## Arabidopsis thaliana At4g10100, Molybdopterin synthase sulfur carrier subunit

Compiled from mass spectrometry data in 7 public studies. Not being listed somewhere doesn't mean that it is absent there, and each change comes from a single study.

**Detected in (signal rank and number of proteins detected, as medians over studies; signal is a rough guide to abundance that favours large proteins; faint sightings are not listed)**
leaf epidermis (Arabidopsis thaliana with Fusarium graminearum): rank 2200 of 3600 (1 study)
whole plant: rank 3600 of 7700 (2 studies, 1900 to 5300)
seed: rank 3700 of 7800 (1 study)
seedling: rank 3100 of 5400 (2 studies, 2100 to 4000)

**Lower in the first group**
Arabidopsis thaliana suspension cell cultures | phosphate vs phosphate-starved | 1.5-fold (n=4)
Arabidopsis thaliana suspension cell cultures | phosphate vs phosphite | 1.9-fold (n=4)
Arabidopsis thaliana plants | carbon starvation vs control with carbon, in atg5 knockout | 2-fold (n=4)